# Glycine max LOC100816500 (MI domain-containing protein) [I1KDI8]

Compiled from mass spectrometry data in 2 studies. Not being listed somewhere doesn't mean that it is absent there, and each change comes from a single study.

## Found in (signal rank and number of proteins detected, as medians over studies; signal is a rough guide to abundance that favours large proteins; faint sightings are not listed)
root	rank 2800 of 5500 (1 study)
leaf	rank 4600 of 7200 (1 study)

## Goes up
roots including hypocotyl of 4-day-old soybean seedlings, flooding-tolerant mutant line | flooding (2 days) vs non-flooded, in mutant line | 1.6-fold (n=3)